## SPAC19B12.01 (TPR repeat-containing protein C19B12.01), Schizosaccharomyces pombe

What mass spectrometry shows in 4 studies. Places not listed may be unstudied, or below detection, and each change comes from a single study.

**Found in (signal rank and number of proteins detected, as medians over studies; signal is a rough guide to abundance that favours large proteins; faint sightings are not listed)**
* cultured cells [#950 of 2400 (3 studies, 920 to 1600)]

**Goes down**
* Schizosaccharomyces pombe whole-cell lysates | phosphate-free medium for 4 h vs before starvation | 1.5-fold
* Schizosaccharomyces pombe whole-cell lysates | phosphate-free medium for 8 h vs before starvation | 1.7-fold
* Schizosaccharomyces pombe whole-cell lysates | phosphate-free medium for 12 h vs before starvation | 1.6-fold
* Schizosaccharomyces pombe whole-cell lysates | phosphate-free medium for 24 h vs before starvation | 1.6-fold